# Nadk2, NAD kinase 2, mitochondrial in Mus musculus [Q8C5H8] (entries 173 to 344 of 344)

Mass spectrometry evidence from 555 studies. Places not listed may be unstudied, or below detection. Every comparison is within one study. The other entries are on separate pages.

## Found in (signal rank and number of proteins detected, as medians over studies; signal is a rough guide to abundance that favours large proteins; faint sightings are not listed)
* podocytes	#3300 of 7400 (1 study)
* Neuro-2a cells	#3300 of 7200 (2 studies, 2600 to 4100)
* embryonic stem cells	#2900 of 5300 (17 studies, middle half 2100 to 3200)
* mesangial cells	#2300 of 3500 (1 study)
* tendon	#2400 of 3600 (1 study)
* sublingual gland	#2500 of 3900 (1 study)
* kidney medullary cells	#2600 of 4200 (1 study)
* blood basophils	#2500 of 3700 (1 study)
* pancreatic cancer organoids	#2900 of 5100 (1 study)
* RAW264.7 cells	#3000 of 5300 (3 studies, 2500 to 3500)
* spermatocytes	#3400 of 7000 (1 study)
* naive CD8+ T cells	#2700 of 4300 (1 study)
* submandibular gland	#2600 of 3900 (1 study)
* lung fibroblasts	#3500 of 7100 (1 study)
* B cells	#3400 of 6800 (2 studies, 2600 to 4300)
* J774A.1 cells	#3200 of 5900 (1 study)
* iKras PDAC cells	#3000 of 5100 (1 study)
* circle of Willis	#2700 of 4000 (1 study)
* marginal zone B cells	#3000 of 4900 (1 study)
* splenic marginal zone B cells	#3000 of 4900 (1 study)
* immortalized bone marrow-derived macrophages	#3400 of 6300 (1 study)
* small intestine	#3300 of 6000 (2 studies)
* primary neurons	#4100 of 9200 (1 study)
* embryonic cerebral cortex	#3500 of 6200 (2 studies, 3400 to 3500)
* femur	#3500 of 6200 (1 study)
* Hoxb8 progenitor cells	#3100 of 4800 (1 study)
* MEF cells	#3200 of 5100 (1 study)
* C2C12 cells	#3500 of 6100 (2 studies, 3000 to 4100)
* aorta	#3200 of 4800 (1 study)
* peritoneal mast cells	#3100 of 4700 (1 study)
* immortalized macrophages	#3200 of 4900 (1 study)
* spinal cord neural stem cells	#3400 of 5400 (1 study)
* sciatic nerve	#3900 of 7000 (3 studies, 3800 to 4300)
* primary myoblasts	#3300 of 5000 (2 studies, 2800 to 3800)
* activated B cells	#4100 of 7800 (2 studies)
* CD4+ T cells	#3900 of 7100 (5 studies, 2700 to 4800)
* round spermatids	#3900 of 7000 (1 study)
* CGR8 cells	#3600 of 6000 (1 study)
* embryo head	#4100 of 7400 (1 study)
* T cells	#3700 of 6100 (3 studies, 2700 to 4400)
* Th2 cells	#4000 of 7200 (2 studies, 3600 to 4400)
* AML cells	#3600 of 5600 (1 study)
* forearm bone	#3900 of 6400 (1 study)
* tenocytes	#3900 of 6200 (1 study)
* gonadal white adipocytes	#4300 of 7600 (1 study)
* CD8+ T cells	#4200 of 7100 (7 studies, 3500 to 4700)
* liver sinusoidal endothelial cells	#4100 of 6500 (1 study)
* pelvis	#4000 of 6100 (1 study)
* small cell lung cancer cells	#3900 of 5700 (1 study)
* bone marrow-derived macrophages	#4600 of 8000 (2 studies, 3900 to 5400)
* dorsal root ganglion	#4700 of 7900 (3 studies, 2100 to 5600)
* cultured microglia	#4500 of 7000 (1 study)
* MutuDC cells	#4400 of 6400 (1 study)
* thymus	#5300 of 8000 (1 study)

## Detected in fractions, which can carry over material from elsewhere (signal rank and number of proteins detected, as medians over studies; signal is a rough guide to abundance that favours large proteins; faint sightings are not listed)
* retina photoreceptor segments, photoreceptor segments	#200 of 3000 (1 study)
* heart, mitochondria	#290 of 3000 (1 study)
* liver, cytoplasm	#490 of 6600 (1 study)
* liver, mitochondria	#250 of 1600 (7 studies, 160 to 650)
* liver, nuclear extract	#640 of 6500 (1 study)
* striatum, synaptic mitochondria	#280 of 1000 (1 study)
* kidney, mitochondria	#360 of 1600 (1 study)
* kidney tubular epithelial cells, mitochondria	#350 of 1400 (1 study)
* brown adipose tissue, mitochondria	#640 of 4300 (1 study)
* liver, extracellular vesicles	#390 of 1400 (1 study)
* primary hepatocytes, insoluble fraction	#520 of 2200 (1 study)
* liver, membranes	#760 of 3500 (1 study)
* brain, mitochondria	#730 of 3100 (1 study)
* retina outer nuclear layer, outer nuclear layer	#760 of 3200 (1 study)
* liver, extracellular matrix	#720 of 2800 (1 study)
* mesothelial cells, membranes	#1100 of 6000 (1 study)
* hippocampus, synaptosomes	#1100 of 4800 (3 studies, 860 to 1300)
* kidney, nuclear extract	#1400 of 7200 (1 study)
* primary hepatocytes, culture medium	#850 of 2900 (1 study)
* heart left ventricle, soluble fraction	#1000 of 3800 (1 study)
* cerebral cortex, synaptosomes	#1400 of 6400 (2 studies)
* retina, membranes	#1100 of 4200 (1 study)
* heart, membranes	#1400 of 4900 (1 study)
* small intestinal epithelial cells, membranes	#1700 of 6400 (1 study)
* cerebral cortex, synaptoneurosomes	#2000 of 8600 (1 study)
* hippocampus, cytosol	#2200 of 7800 (1 study)
* striatum, synaptosomes	#2300 of 7800 (1 study)
* bone marrow, membranes	#2500 of 8500 (1 study)

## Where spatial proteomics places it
* mitochondrion	kidney, liver, tibialis anterior muscle, E14TG2a cells

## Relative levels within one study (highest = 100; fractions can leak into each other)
* liver mitochondria 100, kidney mitochondria 33, brown adipose tissue mitochondria 9, heart mitochondria 7
* liver 100, kidney 72, brain 43
* kidney 100, lung 9, spleen 3, thymus 2
* skeletal muscle 100, muscle-tendon junction 20, tendon 1
* microglia 100, BV-2 cells 59, cultured microglia 22
* liver 100, kidney 55, brain 33
* liver 100, kidney 61, heart 51, brain 32, down to small intestine 8
* dorsal spinal cord 100, sciatic nerve 19, dorsal root ganglion 14, paw skin 10
* fractions of 4T1 cells: blebbisomes 100, motile vesicles 94, 2800 g pellet 42, large extracellular vesicles 12, down to small extracellular vesicles 5

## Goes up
* splenic follicular B cells from mice, sorted and activated in culture with anti-IgM and IL-4 for 24 h; Myc knockout vs control: 1.5-fold (n=3)
* splenic CD23+ B cells from mice, purified and stimulated in vitro; TLR9 ligand added vs none, in wild-type B cells stimulated with anti-IgM and anti-CD40: 1.3-fold (n=4)
* splenic CD23+ B cells from mice, purified and stimulated in vitro; TLR9 ligand added vs none, in Rock1 knockout B cells stimulated with anti-IgM and anti-CD40: 1.4-fold (n=4)
* mouse Ba/F3 cells expressing FLT3-ITD with the insertion in the juxtamembrane domain; quizartinib (24 h) vs untreated: 1.9-fold (n=4)
* mouse Ba/F3 cells expressing FLT3-ITD with the insertion in the tyrosine kinase domain; quizartinib (24 h) vs untreated: 2-fold (n=4)
* brain of C57BL/6J mice; 4 weeks vs 1 week of age: 1.9-fold (n=9)
* C2C12 mouse myoblast cells; Zbed6 knockout vs wild type: 2.2-fold
* primary CD4+ T cells from mice transduced with an empty vector; CD3/CD28 activation for 48 h vs non-stimulated, empty vector: 1.5-fold (n=4)
* cultured mouse cells with mutant ZNG1 vs cultured mouse cells with wild-type ZNG1; ZNG1 mutant vs wild type, both with Beng50: 2.9-fold (n=4)
* mouse embryonic fibroblasts and early iPSC colonies during reprogramming with Yamanaka factors; CYLD-deficient vs wild-type, day 3 of reprogramming: 2.4-fold (n=3)
* mouse embryonic fibroblasts and early iPSC colonies during reprogramming with Yamanaka factors; CYLD-deficient vs wild-type, day 4 of reprogramming: 2.6-fold (n=3)
* mouse E14 embryonic stem cells; mTOR inhibitor (48 h) vs untreated: 1.8-fold (n=3)
* ultrapure mitochondria isolated from hearts of 17-week-old mice; Ssbp1 knockout vs control: 1.5-fold (n=5)
* heart tissue of mice; heterozygous Chchd10 mutant knock-in vs wild type: 1.7-fold (n=4)
* mini-gut organoids grown from mouse Lgr5+ intestinal stem cells in Matrigel; differentiated enterocyte-like state (Wnt inhibition with IWP-2) vs crypt-like state (Wnt stimulation with CHIR99021): 2.2-fold (n=3)
* mini-gut organoids grown in Matrigel from mouse Lgr5+ intestinal stem cells; differentiated (Wnt inhibition, IWP-2) vs crypt-like (Wnt stimulation, CHIR99021): 2.3-fold (n=3)
* kidney of C57BL/6J mice; 4 weeks vs 1 week of age: 2.6-fold (n=10)
* liver of male C57BL/6 mice; NPLC0393 vs no NPLC0393, both with CCl4: 1.4-fold (n=3)
* liver tissue of adult male C57BL/6N mice on a high-fat diet; IMT vs vehicle, both on a high-fat diet: 1.5-fold (n=3)
* mouse embryonic fibroblast (MEF) cells; osmotic stress (sucrose 450 mosm/L, 24 h) vs control medium, both mock transfected: 2.2-fold (n=5)
* mouse embryonic fibroblast (MEF) cells; osmotic stress (sucrose 450 mosm/L, 24 h) vs control medium, both Bpgm knockdown: 2-fold (n=5)
* NIH3T3 mouse fibroblast stable clones expressing human Erk1; Erk1 R84H vs wild-type Erk1, day 3: 1.5-fold (n=3)
* primary hepatocytes isolated from liver of adult male C57BL/6NTac mice and 2D-cultured vs liver of adult male C57BL/6NTac mice; 24 h 2D culture of primary hepatocytes vs whole liver: 5.5-fold (n=8)
* subcutaneous white adipose tissue of male C57BL/6J mice; cold (5 °C) vs thermoneutral (30 °C), 3 weeks: 2.1-fold (n=5)
* in vitro polarised CD4+ T cells from spleen and lymph nodes of mice; pathogenic Th2 (TSLP + anti-GITR) vs classical Th2 polarisation, in HDAC1 knockout cells: 1.3-fold (n=4)

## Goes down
* primary B cells from mouse lymph nodes, activated in culture; LPS + IL-4 stimulation vs naive: 3.5-fold (n=3)
* primary B cells from mouse lymph nodes; activated vs naive: 2.4-fold (n=3)
* CD19+ B cells sorted from lymph nodes of adult C57BL/6 mice; LPS and IL-4 (24 h) vs naive: 1.6-fold (n=3)
* B cells purified from lymph nodes of adult C57BL/6 mice; anti-IgM (40 h) vs naive: 2.3-fold (n=3)
* B cells purified from lymph nodes of adult C57BL/6 mice; anti-IgM + anti-CD40 (40 h) vs naive: 1.5-fold (n=3)
* B cells purified from lymph nodes of adult C57BL/6 mice; anti-IgM + IL-4 (40 h) vs naive: 1.6-fold (n=3)
* blastocysts from C57BL/6J female x PWK/PhJ male mice, cultured in vitro from 8-cell embryos vs full-grown oocytes of C57BL/6J female mice; blastocyst vs full-grown oocyte: 1.5-fold (n=2)
* single pre-implantation mouse embryos; mTOR inhibitor (5 days) vs normal E4.5: 1.5-fold (n=4)
* cytoplasmic fraction of bone marrow cells from INR leukemic mice co-cultured with bone marrow endothelial cells; Compound 27 Elovl1 inhibitor (5 days) vs vehicle: 1.7-fold (n=3)
* membrane fraction of bone marrow cells from INR leukemic mice co-cultured with bone marrow endothelial cells; Compound 27 Elovl1 inhibitor (7 days) vs vehicle: 1.8-fold (n=3)
* sorted CD45-intermediate B220-intermediate IgM-negative pro- and pre-B cell precursors from bone marrow of mice; leukemia with heterozygous mutant IL7R vs control pro/pre-B cells: 2.3-fold (n=3)
* primary CD4+ T cells from mice transduced with a Foxk1 vector vs primary CD4+ T cells from mice transduced with an empty vector; FOXK1 overexpression vs empty vector, both activated with CD3/CD28 for 48 h: 1.9-fold (n=4)
* EpCAM+ colonic epithelial cells sorted from distal colon of C57BL/6 mice; wild-type C. rodentium-attached cells (6 dpi) vs uninfected: 1.7-fold (n=3)
* EpCAM+ colonic epithelial cells sorted from distal colon of C57BL/6 mice; CRM12 C. rodentium-attached cells (6 dpi) vs uninfected: 1.5-fold (n=3)
* in vitro activated cytotoxic T lymphocytes from mouse, maintained in IL-2; Usp30 knockout vs wild type, IL-2 maintained: 6.1-fold (n=4)
* in vitro activated cytotoxic T lymphocytes from mouse, maintained in IL-2; Usp30 knockout vs wild type, both restimulated with anti-CD3 for 4.5 h: 5.5-fold (n=4)
* in vitro activated cytotoxic T lymphocytes from mouse, maintained in IL-2; Usp30 knockout vs wild type, both restimulated with anti-CD3 for 4.5 h plus cycloheximide: 7.9-fold (n=4)
* mouse E14Tg2a embryonic stem cells; serum/LIF steady state vs 2iL ground state: 2.3-fold (n=3)
* mouse E14Tg2a embryonic stem cells; 2iL to serum/LIF for 7 days vs 2iL: 1.5-fold (n=3)
* hearts of mice; Rbm20-R636Q homozygous (DCM) vs wild type, both given PBS: 1.3-fold (n=4)
* inguinal white adipose tissue of adult male C57BL/6J mice; high-fat diet-induced obesity vs chow-fed control: 1.7-fold (n=5)
* kidney of adult mice; unilateral ureteral obstruction vs sham operation: 13-fold (n=5)
* liver of C57BL/6N-background mice; Apc/Smad4 intestinal cancer cachexia vs wild-type littermates, males: 1.3-fold (n=2)
* liver of BALB/c nude mice; SEKI melanoma xenograft cachexia vs tumour-free controls, females: 1.4-fold (n=2)
* liver of 1-year-old mice; Fbxl4 knockout vs wild type: 1.5-fold (n=3)
* liver of male C57BL/6 mice; CCl4 vs olive oil control: 1.5-fold (n=3)
* livers of adult female mice after 24 h fasting; hepatocyte Tsc1 knockout vs wild type: 1.5-fold (n=4)
* livers of adult female mice after 24 h fasting; hepatocyte Tsc1 knockout with RagA GTP vs wild type: 1.8-fold (n=4)
* liver of mice; advanced NASH (fibrotic) vs normal: 1.7-fold (n=8)
* liver of Ldlr-deficient mice; high-fat diet vs regular chow diet, 3 months: 1.6-fold (n=6)
* cultured primary mouse mast cells; IL-4 and IL-33 vs untreated: 2.1-fold (n=4)
* cultured primary mouse mast cells; IgE, IL-4 and IL-33 vs untreated: 3.1-fold (n=4)
* retina of dark-reared C57BL/6J mice at about postnatal day 37; rd10 retinal degeneration vs wild type, both dark-reared: 2.1-fold (n=4)
* right ventricle of adult mice; chronic hypoxia vs standard chow diet (normoxia): 1.6-fold (n=4)
* spleen of C57BL/6J mice; 4 weeks vs 1 week of age: 2-fold (n=10)

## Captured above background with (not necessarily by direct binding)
* streptavidin pull-downs of mitochondrial proximity-labeled proteins from dissociated kidney cells of healthy C57BL/6 mice; photocatalyst CAT-S labeling vs no-catalyst control: 2.3-fold (n=3)

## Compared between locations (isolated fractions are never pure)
* extracellular vesicles from mouse 4T1 breast cancer cells; MoVes vs small EVs: 20-fold higher (n=3)
* extracellular vesicles from mouse 4T1 breast cancer cells; MoVes vs large EVs: 6.8-fold higher (n=3)
* Mus musculus; cerebellum vs frontal cortex: 1.5-fold higher (n=8)
* Mus musculus; dorsal spinal cord vs dorsal root ganglia: 7.2-fold higher (n=6)
* Mus musculus mitochondria; kidney vs liver: 3-fold lower (n=5)
* Mus musculus; kidney vs brain: 1.6-fold higher (n=2)
* Mus musculus; kidney vs brain: 1.7-fold higher (n=2)
* Mus musculus nuclear extract; kidney vs liver, ZT4: 2.6-fold lower (n=3)
* heart tissue of mice; left atrium vs left ventricle: 1.7-fold lower (n=3)
* Mus musculus mitochondria; liver vs heart: 14-fold higher (n=5)
* Mus musculus; liver vs brain: 2.3-fold higher (n=2)
* Mus musculus; liver vs brain: 3-fold higher (n=2)
* Mus musculus; lung vs kidney: 13-fold lower (n=3)
* Mus musculus nuclear extract; lung vs liver, ZT7: 3.6-fold lower (n=3)
* Mus musculus nuclear extract; lung vs liver, ZT10: 11-fold lower (n=3)
* Mus musculus; mesangial cells vs endothelial cells: 1.8-fold higher (n=5)
* Mus musculus; outer nuclear layer vs photoreceptor segments, in control mice: 5.4-fold lower (n=6)
* heart tissue of mice; right atrium vs right ventricle: 1.8-fold lower (n=3)
* soleus muscle of mice, dissected into parts; tendon vs central muscle: 91-fold lower (n=4)